**Compounds identified by LC-MS/MS in cooked black-eyed peas (Vigna unguiculata)**

Cooked black-eyed peas, the seeds of cowpea, were sampled as part of a survey of everyday foods. The food was extracted with ethanol and analysed by reversed-phase liquid chromatography with positive-mode tandem mass spectrometry. Compounds were named by matching their fragment spectra to reference libraries, so only a small share of what the food contains is captured.

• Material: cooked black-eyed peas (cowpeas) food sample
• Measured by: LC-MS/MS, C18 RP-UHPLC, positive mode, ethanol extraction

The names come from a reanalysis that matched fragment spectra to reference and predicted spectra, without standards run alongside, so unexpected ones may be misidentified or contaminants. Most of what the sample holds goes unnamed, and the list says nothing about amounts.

• 12-Hydroxyjasmonic acid
• Glycerophosphocholine
• Histidine
• Phenylalanine
• Tryptophan
• Tyrosine

Most of the matches are aromatic amino acids and histidine, which occur as free amino acids in legume seeds. 12-Hydroxyjasmonic acid is a breakdown product of the plant hormone jasmonic acid and is commonly found in plant tissues.